## Proteins co-purifying with endogenously tagged BRD2 from mouse embryonic stem cell nuclear extracts, compared with IgG beads

BRD2 is a BET-family protein whose two bromodomains bind acetylated histones. It helps recruit RNA polymerase II to promoters. Mouse embryonic stem cells were engineered so that endogenous BRD2 carries an mAID-V5 tag, which also allows auxin-inducible degradation. Nuclear extracts were immunoprecipitated with anti-mAID beads, and the same extracts were incubated with beads carrying nonspecific mouse IgG as the background control.

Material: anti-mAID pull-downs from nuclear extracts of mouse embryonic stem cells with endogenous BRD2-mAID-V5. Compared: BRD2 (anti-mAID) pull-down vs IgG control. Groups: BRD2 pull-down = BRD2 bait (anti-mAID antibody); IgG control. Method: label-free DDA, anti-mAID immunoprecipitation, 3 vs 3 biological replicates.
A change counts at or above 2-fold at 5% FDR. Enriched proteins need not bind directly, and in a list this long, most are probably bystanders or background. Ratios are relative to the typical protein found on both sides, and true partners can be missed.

Of 521 proteins tested, 114 were enriched.

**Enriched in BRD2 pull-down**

| symbol | protein name | factor | replicates agreeing | q |
| --- | --- | --- | --- | --- |
| Brd2 | Bromodomain-containing protein 2 | 6200-fold | 3/3 | 1e-10 |
| Tcf20 | Transcription factor 20 | 1300-fold | 3/3 | 5e-09 |
| Trim24 | Transcription intermediary factor 1-alpha | 160-fold | 3/3 | 9e-09 |
| Sall1 | Sal-like protein 1 | 130-fold | 3/3 | 3e-09 |
| Sall4 | Sal-like protein 4 | 57-fold | 3/3 | 5e-09 |
| Smarca4 | SWI/SNF-related matrix-associated actin-dependent regulator of chromatin subfamily A member 4 | 56-fold | 3/3 | 7e-07 |
| Chd4 | Chromodomain-helicase-DNA-binding protein 4 | 44-fold | 3/3 | 2e-08 |
| Cpsf7 | Cleavage and polyadenylation specificity factor subunit 7 | 40-fold | 3/3 | 1e-07 |
| Nudt21 | Cleavage and polyadenylation specificity factor subunit 5 | 33-fold | 3/3 | 2e-07 |
| Srrm2 | Serine/arginine repetitive matrix protein 2 | 33-fold | 3/3 | 1e-07 |
| Cpsf6 | Cleavage and polyadenylation specificity factor subunit 6 | 32-fold | 3/3 | 5e-07 |
| Smarcc1 | SWI/SNF complex subunit SMARCC1 | 28-fold | 3/3 | 6e-07 |
| Sap18 | Histone deacetylase complex subunit SAP18 | 22-fold | 3/3 | 1e-05 |
| Zc3hav1 | Zinc finger CCCH-type antiviral protein 1 | 16-fold | 3/3 | 2e-05 |
| Nfx1 | Transcriptional repressor NF-X1 | 15-fold | 3/3 | 2e-05 |
| Brd4 | Bromodomain-containing protein 4 | 12-fold | 3/3 | 7e-06 |
| Znf740 | Zinc finger protein 740 | 11-fold | 3/3 | 1e-07 |
| Prpf19 | Pre-mRNA-processing factor 19 | 9.8-fold | 3/3 | 0.0002 |
| Kifc1 | Kinesin-like protein KIFC1 | 9.7-fold | 3/3 | 7e-05 |
| Thrap3 | Thyroid hormone receptor-associated protein 3 | 8.2-fold | 3/3 | 0.0001 |
| Zc3h18 | Zinc finger CCCH domain-containing protein 18 | 6.6-fold | 3/3 | 5e-05 |
| L1td1 | LINE-1 type transposase domain-containing protein 1 | 6.5-fold | 3/3 | 0.0006 |
| Prpf8 | Pre-mRNA-processing-splicing factor 8 | 4.3-fold | 3/3 | 0.001 |
| Xaf1 | XIAP-associated factor 1 | 4-fold | 3/3 | 4e-05 |
| Fam76b | Protein FAM76B | 4-fold | 3/3 | 0.02 |
| Elob | Elongin-B | 4-fold | 3/3 | 9e-05 |
| Rnps1 | RNA-binding protein with serine-rich domain 1 | 3.8-fold | 3/3 | 0.006 |
| Numa1 | Nuclear mitotic apparatus protein 1 | 3.5-fold | 3/3 | 0.02 |
| Caprin1 | Caprin-1 | 3.5-fold | 3/3 | 0.0001 |
| Zfp384 | Zinc finger protein 384 | 2.9-fold | 3/3 | 0.0002 |
| Klf4 | Krueppel-like factor 4 | 2.7-fold | 3/3 | 0.0002 |
| Kif20b | Kinesin-like protein KIF20B | 2.7-fold | 3/3 | 0.01 |
| Rnf2 | E3 ubiquitin-protein ligase RING2 | 2.6-fold | 3/3 | 0.003 |
| Eftud2 | 116 kDa U5 small nuclear ribonucleoprotein component | 2.6-fold | 3/3 | 0.009 |
| Slc25a5 | ADP/ATP translocase 2 | 2.6-fold | 3/3 | 0.001 |
| Acin1 | Apoptotic chromatin condensation inducer in the nucleus | 2.5-fold | 3/3 | 0.004 |
| Dazap1 | DAZ-associated protein 1 | 2.3-fold | 3/3 | 0.006 |
| Hnrnpc | Heterogeneous nuclear ribonucleoproteins C1/C2 | 2.2-fold | 3/3 | 0.02 |
| Xrn2 | 5'-3' exoribonuclease 2 | 2.1-fold | 3/3 | 0.003 |
| Trim71 | E3 ubiquitin-protein ligase TRIM71 | 2.1-fold | 3/3 | 0.02 |
| Nup153 | Nuclear pore complex protein Nup153 | 2.1-fold | 3/3 | 0.003 |
| Pcbp2 | Poly(rC)-binding protein 2 | 2-fold | 3/3 | 0.05 |

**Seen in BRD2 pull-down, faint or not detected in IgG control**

| gene | description | replicates detected |
| --- | --- | --- |
| Phf14 | PHD finger protein 14 | 3/3 |
| Wwp2 | NEDD4-like E3 ubiquitin-protein ligase WWP2 | 3/3 |
| Csnk2a1 | Casein kinase II subunit alpha | 3/3 |
| Taf5 | Transcription initiation factor TFIID subunit 5 | 3/3 |
| Arid3b | AT-rich interactive domain-containing protein 3B | 3/3 |
| Taf6 | Transcription initiation factor TFIID subunit 6 | 3/3 |
| Csnk2b | Casein kinase II subunit beta | 3/3 |
| Elp1 | Elongator complex protein 1 | 3/3 |
| Rbbp6 | E3 ubiquitin-protein ligase RBBP6 | 3/3 |
| Taf4 | TATA-box binding protein associated factor 4 | 3/3 |
| Taf3 | Transcription initiation factor TFIID subunit 3 | 3/3 |
| Mta1 | Metastasis associated 1 | 3/3 |
| Hdac1 | Histone deacetylase 1 | 3/3 |
| Taf2 | Transcription initiation factor TFIID subunit 2 | 3/3 |
| Smarca5 | SWI/SNF-related matrix-associated actin-dependent regulator of chromatin subfamily A member 5 | 3/3 |
| Taf9 | Transcription initiation factor TFIID subunit 9 | 3/3 |
| Mta2 | Metastasis-associated protein MTA2 | 3/3 |
| Znf532 | Zinc finger protein 532 | 3/3 |
| Gatad2a | Transcriptional repressor p66 alpha | 3/3 |
| P84750 | Ig kappa chain V region Mem5 | 3/3 |
| Jade1 | Protein Jade-1 | 3/3 |
| Taf1 | Transcription initiation factor TFIID subunit 1 | 3/3 |
| Klhl12 | Kelch-like protein 12 | 3/3 |
| Pnn | Pinin | 3/3 |
| Shroom3 | Protein Shroom3 | 3/3 |
| Elp3 | Elongator complex protein 3 | 3/3 |
| Taf12 | Transcription initiation factor TFIID subunit 12 | 3/3 |
| Taf10 | Transcription initiation factor TFIID subunit 10 | 3/3 |
| Nup214 | Nuclear pore complex protein Nup214 | 3/3 |
| Ccdc88c | Protein Daple | 3/3 |
| Atad5 | ATPase family AAA domain-containing protein 5 | 3/3 |
| Atxn2 | Ataxin-2 | 3/3 |
| Taf7 | Transcription initiation factor TFIID subunit 7 | 3/3 |
| Gatad2b | Transcriptional repressor p66-beta | 3/3 |
| Kat7 | Histone acetyltransferase KAT7 | 3/3 |
| Plcb4 | Phosphoinositide phospholipase C | 3/3 |
| Actl6a | Actin-like protein 6A | 3/3 |
| Rsf1 | Remodeling and spacing factor 1 | 3/3 |
| Kif20a | Kinesin-like protein KIF20A | 3/3 |
| Bicral | BRD4-interacting chromatin-remodeling complex-associated protein-like | 3/3 |
| Brd9 | Bromodomain-containing protein 9 | 3/3 |
| Rbbp4/Rbbp7 | Histone-binding protein RBBP4 | 3/3 |
| Mbd3 | Methyl-CpG-binding domain protein 3 | 3/3 |
| Mtrex | Exosome RNA helicase MTR4 | 3/3 |
| Mtch2 | Mitochondrial carrier homolog 2 | 3/3 |
| Trim33 | E3 ubiquitin-protein ligase TRIM33 | 3/3 |
| Znhit6 | Box C/D snoRNA protein 1 | 3/3 |
| Srrt | Serrate RNA effector molecule homolog | 3/3 |
| Taf8 | Transcription initiation factor TFIID subunit 8 | 3/3 |
| Eif4g1 | Eukaryotic translation initiation factor 4 gamma 1 | 3/3 |
| Patz1 | POZ (BTB) and AT hook-containing zinc finger 1 | 3/3 |
| Hdac2 | Histone deacetylase 2 | 3/3 |
| Prdm2 | PR domain zinc finger protein 2 | 3/3 |
| Ruvbl1 | RuvB-like 1 | 3/3 |
| Nsd3 | Histone-lysine N-methyltransferase NSD3 | 3/3 |
| Hmg20a | High mobility group protein 20A | 3/3 |
| Ing5 | Inhibitor of growth protein 5 | 3/3 |
| Rpl6 | Large ribosomal subunit protein eL6 | 3/3 |
| Arid3a | AT-rich interactive domain-containing protein 3A | 3/3 |
| Akap1 | A-kinase anchor protein 1, mitochondrial | 3/3 |
| Pogz | Pogo transposable element with ZNF domain | 3/3 |
| Cbx1 | Chromobox protein homolog 1 | 3/3 |
| Kdm6b | Lysine-specific demethylase 6B | 3/3 |
| Phc1 | Polyhomeotic-like protein 1 | 3/3 |
| Ctbp2 | C-terminal-binding protein 2 | 3/3 |
| Prrc2b | Protein PRRC2B | 3/3 |
| Klf16 | Krueppel-like factor 16 | 3/3 |
| Taf4b | Transcription initiation factor TFIID subunit 4B | 3/3 |
| Hells | Lymphocyte-specific helicase | 3/3 |
| Camk2g | Calcium/calmodulin-dependent protein kinase type II subunit gamma | 3/3 |
| Rbm7 | RNA-binding protein 7 | 3/3 |
| Lima1 | LIM domain and actin-binding protein 1 | 3/3 |

The TFIID subunits TAF3, TAF4, TAF5 and TAF6 were detected only with the bait, which fits a role for BRD2 in transcription initiation. Several chromatin regulators also co-purify, including BRD4, NuRD components (CHD4, MTA1, HDAC1), SWI/SNF subunits (SMARCA4, SMARCC1), the stem-cell factors SALL1 and SALL4, and the CFIm cleavage factors CPSF6, CPSF7 and NUDT21. Enrichment over IgG beads does not show direct binding, and some partners may be bridged by chromatin or nucleic acid in the nuclear extract.